## Mus musculus Alpha-1-acid glycoprotein 1 (Orm1)

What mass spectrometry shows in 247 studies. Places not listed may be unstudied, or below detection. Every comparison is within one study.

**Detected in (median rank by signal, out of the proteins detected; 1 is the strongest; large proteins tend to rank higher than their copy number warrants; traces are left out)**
- blood plasma (Mus musculus with Candida albicans) | #22 of 450 (1 study)
- brain interstitial fluid | #35 of 510 (1 study)
- bronchoalveolar lavage fluid | #46 of 690 (4 studies, 39 to 780)
- efferent mesenteric lymph | #35 of 350 (1 study)
- ascites | #72 of 1500 (2 studies, 70 to 75)
- afferent mesenteric lymph | #39 of 330 (1 study)
- subcutaneous white adipose tissue | #170 of 6100 (3 studies, 160 to 460)
- urine | #57 of 580 (7 studies, 24 to 120)
- cerebrospinal fluid | #72 of 900 (8 studies, middle half 42 to 110)
- gonadal adipose tissue | #210 of 6400 (1 study)
- blood serum | #51 of 350 (7 studies, 43 to 130)
- blood plasma | #63 of 440 (19 studies, middle half 52 to 96)
- synovial fluid | #140 of 2000 (1 study)
- abscess interface (Mus musculus with Staphylococcus aureus) | #230 of 2200 (1 study)
- oral lavage | #78 of 200 (1 study)
- kidney abscess (Mus musculus with Staphylococcus aureus) | #340 of 2100 (1 study)
- subcutaneous adipose tissue | #640 of 6200 (2 studies, 400 to 880)
- epididymal white adipose tissue | #630 of 5500 (4 studies, 360 to 770)
- visceral adipose tissue | #690 of 6300 (2 studies, 400 to 980)
- left atrium | #640 of 5500 (1 study)
- right atrium | #660 of 5500 (1 study)
- sciatic nerve | #600 of 4500 (3 studies, 510 to 2100)
- gastrocnemius muscle | #550 of 3400 (3 studies, 540 to 2400)
- amniotic fluid | #240 of 530 (1 study)
- large intestine | #1100 of 7300 (1 study)
- heart infarct border zone | #690 of 2900 (1 study)
- heart left ventricle | #970 of 5000 (3 studies, 560 to 1100)
- kidney cortex | #580 of 1800 (1 study)
- adipose tissue | #1200 of 6500 (1 study)
- skin | #780 of 2700 (3 studies, 500 to 5500)
- muscle | #890 of 3500 (1 study)
- lung | #1200 of 6300 (13 studies, middle half 760 to 2000)
- saliva | #870 of 2700 (1 study)
- feces (microbial community with Mus musculus) | #470 of 750 (1 study)
- bone marrow neutrophils | #1100 of 4000 (3 studies, 400 to 1800)
- bloodstream-form parasites (Trypanosoma brucei brucei with Mus musculus) | #1300 of 5300 (1 study)
- rectus femoris muscle | #940 of 2700 (1 study)
- left ventricle | #1300 of 4900 (3 studies, 1200 to 1900)
- right ventricle | #1200 of 3600 (2 studies, 1100 to 1200)
- bone marrow | #1600 of 6200 (3 studies, 320 to 1700)
- neuroblastoma tumor | #1900 of 8200 (2 studies, 810 to 3100)
- heart | #1400 of 3800 (22 studies, middle half 910 to 1900)
- diaphragm | #1800 of 6100 (1 study)
- tibialis anterior muscle | #1000 of 2000 (3 studies, 680 to 1200)
- forearm bone | #1900 of 6400 (1 study)
- brown adipose tissue | #1600 of 4500 (10 studies, middle half 1300 to 2200)
- skeletal muscle | #1500 of 3700 (8 studies, middle half 1400 to 2300)
- femur | #2000 of 6200 (1 study)
- hepatocytes | #1800 of 5300 (2 studies, 1100 to 2500)
- aorta | #1600 of 4200 (2 studies, 1600 to 1700)
- pelvis | #2000 of 6100 (1 study)
- forepaw | #1100 of 1800 (1 study)
- soleus muscle | #1700 of 4200 (5 studies, 620 to 2900)
- stomach | #2300 of 7400 (2 studies, 1500 to 3100)
- cecal contents (microbial community with Mus musculus) | #1100 of 1800 (1 study)
- lung tumor | #1900 of 5000 (2 studies, 1400 to 2400)
- quadriceps muscle | #1800 of 4200 (2 studies, 1500 to 2100)
- peripheral nerve | #1500 of 2900 (1 study)
- liver | #2000 of 5100 (63 studies, middle half 1400 to 2600)
- small intestine | #2300 of 6000 (2 studies, 1600 to 3000)
- colon | #1900 of 3900 (5 studies, 700 to 3400)
- thoracic aorta | #2700 of 7900 (1 study)
- pancreatic ductal adenocarcinoma xenograft (Homo sapiens with Mus musculus) | #1600 of 2800 (1 study)
- lung neutrophils | #2000 of 3800 (1 study)
- kidney | #2300 of 5200 (15 studies, middle half 1700 to 3000)
- sublingual gland | #2100 of 3900 (1 study)
- intestine | #3000 of 7600 (3 studies, 2800 to 5000)
- calvaria | #2300 of 4600 (1 study)
- submandibular gland | #2300 of 3900 (1 study)
- pancreas | #3200 of 7400 (2 studies, 2600 to 3800)
- spleen | #3600 of 8100 (5 studies, 1100 to 4100)
- primary hepatocytes | #2800 of 4900 (2 studies, 2200 to 3400)
- hippocampal graft (Homo sapiens with Mus musculus) | #3500 of 7600 (1 study)
- testis | #3700 of 8400 (3 studies, 1500 to 7100)
- tendon | #2400 of 3600 (1 study)
- cecum | #2600 of 4200 (1 study)
- blood myeloid cells | #3200 of 6000 (1 study)
- ovary | #3500 of 6900 (2 studies, 3000 to 4000)
- proximal colon | #4000 of 5900 (1 study)
- hippocampus | #4600 of 7600 (2 studies, 4500 to 4600)
- ileum | #4100 of 6100 (1 study)
- brain | #4700 of 7900 (6 studies, 2600 to 6200)
- thymus | #4800 of 7900 (2 studies, 4700 to 4800)

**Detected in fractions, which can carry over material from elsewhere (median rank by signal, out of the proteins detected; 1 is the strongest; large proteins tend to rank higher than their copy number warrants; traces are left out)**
- blood serum, glycoprotein enrichment | #12 of 600 (1 study)
- blood serum, VLDL | #43 of 960 (1 study)
- blood plasma, depleted of abundant proteins | #21 of 130 (2 studies, 20 to 22)
- blood serum, depleted of abundant proteins | #55 of 570 (3 studies, 48 to 60)
- blood serum, HDL | #59 of 610 (1 study)
- heart left ventricle, soluble fraction | #1600 of 5500 (1 study)
- cerebral cortex, cytosol | #2400 of 8200 (1 study)

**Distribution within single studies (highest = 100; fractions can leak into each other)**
- liver 100, kidney 84, brain 19
- subcutaneous white adipose tissue 100, gonadal adipose tissue 61, skeletal muscle 60, heart 46, down to brain 4
- sciatic nerve 100, paw skin 24, dorsal root ganglion 5, dorsal spinal cord 1

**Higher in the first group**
- blood plasma of C57BL/6J wild-type mice | Candida albicans infection vs naive, in wild-type mice | 9.2x (n=6)
- blood plasma of TCRα-deficient mice | Candida albicans infection vs naive, in TCRα-deficient mice | 5.1x (n=6)
- blood plasma of 8-week-old C57BL/6J wild-type mice | yeast infection (72 h) vs naive, in wild-type mice | 9.2x (n=6)
- blood plasma of 8-week-old TCRα-knockout mice | yeast infection (72 h) vs naive, in TCRα-knockout mice | 5.1x (n=6)
- blood plasma of C57BL/6 (Black) mice | 5 days after Trypanosoma brucei brucei infection vs before infection, in control Black mice | 3.2x (n=4)
- blood plasma of haptoglobin-knockout mice | 5 days after Trypanosoma brucei brucei infection vs before infection, in haptoglobin-knockout mice | 7.2x (n=4)
- blood plasma of C57BL/6 (Black) mice | 12 days after Trypanosoma brucei brucei infection vs before infection, in control Black mice | 2.3x (n=3)
- serum of adult male DBA/2 mice | malaria-associated ARDS at 7 days post-infection vs uninfected control | 4.4x (n=4)
- serum of adult male DBA/2 mice | malaria-associated ARDS at 9 days post-infection vs uninfected control | 4.6x (n=4)
- DTT/ACN-treated serum of adult male DBA/2 mice | malaria-associated ARDS at 7 days post-infection vs uninfected control | 4.7x (n=4)
- DTT/ACN-treated serum of adult male DBA/2 mice | malaria-associated ARDS at 9 days post-infection vs uninfected control | 3.9x (n=4); this study has 2 more such comparisons
- tibial bone marrow of adult male C57BL/6JCrl mice | adenine-induced chronic kidney disease vs control diet, both vehicle-treated | 2.1x (n=5)
- brains of adult mice | LPS vs vehicle | 3.9x (n=5)
- distal colon of mice | treated vs untreated | 4.1x (n=8)
- left ventricle of heart from 10-week-old male mice | ischemia/reperfusion (2 days) vs sham surgery | 1.9x (n=2)
- kidney of adult mice | unilateral ureteral obstruction vs sham operation | 4.2x (n=5)
- kidney of C57BL/6J mice | 4 weeks vs 1 week of age | quantified only in 4 weeks (n=10)
- kidney of adult male C57BL/6 mice | sepsis-associated acute kidney injury vs sepsis without kidney injury, both 24 h after LPS | 2.5x (n=6)
- liver of C57BL/6N-background mice | Apc/Smad4 intestinal cancer cachexia vs wild-type littermates, females | 2.1x (n=2)
- liver of C57BL/6N-background mice | Apc/Smad4 intestinal cancer cachexia vs wild-type littermates, males | 2.5x (n=2)
- liver of BALB/c nude mice | SEKI melanoma xenograft cachexia vs tumour-free controls, females | 2.2x (n=2)
- liver of BALB/c nude mice | SEKI melanoma xenograft cachexia vs tumour-free controls, males | 2.3x (n=2)
- liver of mice | CDAHFD vs regular chow | 1.7x (n=6)
- liver of mice | HPRT1 DsiRNA lipid nanoparticles vs no lipid nanoparticles, wild type | 3.3x (n=3)
- liver of mice | HPRT1 DsiRNA lipid nanoparticles vs no lipid nanoparticles, LDLR knockout | 4.6x (n=3)
- liver of C57BL/6J mice | 4 weeks vs 1 week of age | quantified only in 4 weeks (n=10)
- livers of adult female mice after 24 h fasting | hepatocyte Tsc1 knockout with RagA GTP vs wild type | 1.7x (n=4)
- liver of mice | advanced NASH (fibrotic) vs normal | 1.9x (n=8)
- liver of adult male CD2F1 mice | C26 tumour-bearing cachexia vs PBS control, both vehicle-treated | 8.7x (n=4)
- lung of adult male C57BL/6 mice | LPS vs saline control | 4.4x (n=3)
- lung of adult male C57BL/6 mice | LPS plus insulin vs saline control | 4.7x (n=3)
- lung tissue of mice | bleomycin-induced fibrosis at day 28 vs healthy day 0 | 1.8x (n=4)
- lung of adult C57BL/6J mice | bleomycin (21 days) vs PBS, in wild type | 1.9x (n=3)
- pancreas of mice | cerulein-induced acute pancreatitis vs sham | 3x (n=6)
- proximal colon of mice | treated vs untreated | 5.4x (n=8)
- right ventricle of mice | Pkp2 conditional knockout vs control | 1.5x (n=5)
- back skin of adult mice | imiquimod with vehicle gel vs vehicle gel only | 3.5x (n=6)
- spleen of C57BL/6J mice | 4 weeks vs 1 week of age | quantified only in 4 weeks (n=10)
- spleen of C57BL/6J mice | 8 weeks vs 4 weeks of age | 1.9x (n=10)
- tears of adult female mice | corneal abrasion (18 h) vs basal, in Pax6+/+ mice | quantified only in Female WT abraded (n=5)
- tears of adult male mice | corneal abrasion (18 h) vs basal, in Pax6+/+ mice | quantified only in Male WT abraded (n=5)

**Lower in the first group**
- top7-abundant-protein-depleted plasma of C57BL/6J mice | LPS (4 h) vs saline | 2.8x (n=3)
- extracellular vesicles isolated from serum of adult male C57BL/6 mice | tibia surgery (6 h) vs saline control | 2.7x (n=5)
- membrane fraction of bone marrow cells from INR leukemic mice cultured ex vivo | methyl beta-cyclodextrin (24 h) vs vehicle | 3.2x (n=3)
- brown adipose tissue of mice | Emc3 knockout vs floxed control | 2.5x (n=3)
- cecum of adult female C57BL/6J mice | germ-free vs conventional microbiota | 4.5x (n=7)
- epididymal visceral white adipose tissue of mice | 8 weeks high-fat diet vs 8 weeks regular chow | 13x (n=5)
- epididymal visceral white adipose tissue of mice | 4 weeks high-fat diet then 4 weeks chow vs 8 weeks regular chow | 4.4x (n=5)
- liver of mice fed a choline-deficient, L-amino acid-defined, high-fat diet | Cideb ASO vs control ASO, both on CDAHFD | 1.7x (n=6)
- ultrapure mitochondria isolated from liver of adult male C57BL/6N mice on a chow diet | IMT vs vehicle, both on a chow diet | 2x (n=3)
- lung of adult C57BL/6J mice | Adh5 knockout vs wild type, both bleomycin-treated | 1.8x (n=3)
- subcutaneous white adipose tissue of adult male C57BL/6 mice | high-fat diet vs control diet | 2.9x (n=6)
- white adipose tissue of mice | 5% protein vs 20% protein diet, both high-carbohydrate, wild type | 3.5x (n=4)
- white adipose tissue of mice | 5% protein vs 20% protein diet, both high-fat, Fgf21 knockout | 3.6x (n=3)

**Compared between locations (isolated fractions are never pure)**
- Mus musculus | kidney vs brain | 4.4x higher (n=2)
- heart tissue of mice | left atrium vs left ventricle | 2.4x higher (n=3)
- Mus musculus | liver vs brain | 5.3x higher (n=2)
- heart tissue of mice | right atrium vs right ventricle | 1.6x higher (n=3)